**Dusp28, Dual specificity phosphatase 28 in Mus musculus [Q8BTR5]**

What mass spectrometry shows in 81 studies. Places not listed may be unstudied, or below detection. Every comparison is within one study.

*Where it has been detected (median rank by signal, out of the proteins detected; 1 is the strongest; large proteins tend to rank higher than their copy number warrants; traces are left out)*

* intestinal crypts: no. 1600 of 4100 (1 study)
* thymus: no. 2500 of 7900 (2 studies, 2200 to 2700)
* gastrocnemius muscle: no. 1800 of 4100 (3 studies, 1800 to 2000)
* muscle: no. 1800 of 3500 (1 study)
* soleus muscle: no. 2100 of 4500 (4 studies, 1900 to 2600)
* midbrain: no. 2300 of 5100 (1 study)
* skeletal muscle: no. 2100 of 4200 (4 studies, 2000 to 2600)
* rectus femoris muscle: no. 1800 of 2700 (1 study)
* cortical thymic epithelial cells: no. 1800 of 2900 (1 study)
* tibialis anterior muscle: no. 2000 of 3000 (1 study)
* heart: no. 2800 of 4700 (6 studies, 2400 to 3200)
* left ventricle: no. 3200 of 4900 (4 studies, 2900 to 3400)
* cerebellum: no. 3700 of 6300 (2 studies, 3200 to 4200)
* nucleus accumbens: no. 3400 of 5400 (1 study)
* brain: no. 3800 of 6700 (11 studies, middle half 2800 to 4900)
* hypothalamus: no. 4000 of 7100 (3 studies, 2600 to 4300)
* retina: no. 3700 of 6100 (3 studies, 2900 to 4600)
* cortex: no. 3900 of 6700 (1 study)
* hippocampus: no. 3900 of 6800 (4 studies, 2700 to 4200)
* glomeruli: no. 4700 of 9700 (1 study)
* glomerulus: no. 3800 of 6300 (1 study)
* heart left ventricle: no. 3400 of 5000 (1 study)
* thalamus: no. 4600 of 8800 (1 study)
* striatum: no. 4300 of 7000 (2 studies, 2400 to 6100)
* kidney: no. 4600 of 7900 (3 studies, 2400 to 7200)
* cerebral cortex: no. 4200 of 6800 (1 study)
* diaphragm: no. 4100 of 6100 (1 study)
* ovary: no. 4900 of 7900 (1 study)
* adipose tissue: no. 4500 of 6500 (1 study)
* liver: no. 4900 of 7300 (11 studies, middle half 4200 to 5200)
* brown adipose tissue: no. 5100 of 7900 (1 study)
* Hepa 1-6 cells: no. 5100 of 7800 (1 study)
* subcutaneous adipose tissue: no. 5500 of 8700 (1 study)
* posterior presomitic mesoderm: no. 5200 of 7800 (1 study)
* visceral adipose tissue: no. 6000 of 8700 (1 study)
* cortical neurons: no. 6000 of 8600 (1 study)

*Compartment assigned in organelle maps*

* cytoplasm: liver

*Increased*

* LPS (10 ng/ml, 24 h) vs untreated [bone marrow-derived macrophages differentiated in vitro with M-CSF from C57BL/6J mice]: 2.3-fold (n=4)
* AAV wild-type Rbm20 vs PBS, in wild-type mice [hearts of mice]: 1.6-fold (n=4)
* Rbm20-R636Q homozygous (DCM) vs wild type, both given PBS [hearts of mice]: 1.7-fold (n=4)

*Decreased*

* activated vs naive [primary B cells from mouse lymph nodes]: quantified only in Naive (n=3)
* anti-CD40 + IL-4 (40 h) vs naive [B cells purified from lymph nodes of adult C57BL/6 mice]: 1.7-fold (n=3)
* anti-IgM + anti-CD40 (40 h) vs naive [B cells purified from lymph nodes of adult C57BL/6 mice]: quantified only in naive (n=3)
* anti-IgM + anti-CD40 + IL-4 (40 h) vs naive [B cells purified from lymph nodes of adult C57BL/6 mice]: 3.6-fold (n=3)
* anti-IgM + IL-4 (40 h) vs naive [B cells purified from lymph nodes of adult C57BL/6 mice]: 2-fold (n=3)
* LPS plus dexamethasone vs LPS alone (24 h) [bone marrow-derived macrophages differentiated in vitro with M-CSF from C57BL/6J mice]: 1.5-fold (n=4)
* germline Ucp1 knockout vs wild type [brown adipose tissue of adult mice]: 1.4-fold (n=8)
* T-cadherin siRNA vs control siRNA [C2C12 mouse myotubes]: 1.9-fold (n=4)
* sorafenib vs DMSO [C2C12 mouse myotubes]: 2.7-fold (n=3)
* CD3/CD28 stimulation for 48 h vs not stimulated, Foxk1 knockout [CD8+ T cells from wild-type mice]: quantified only in KO unstimulated (n=4)
* 4 weeks vs 1 week of age [liver of C57BL/6J mice]: 1.7-fold (n=10)
* Pkp2 conditional knockout vs control [right ventricle of mice]: 1.6-fold (n=5)

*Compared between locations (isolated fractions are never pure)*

* dorsal spinal cord vs dorsal root ganglia [Mus musculus]: quantified only in Spinal cord (n=6)
* pDC vs cDC1 [Mus musculus]: quantified only in pDC (n=4)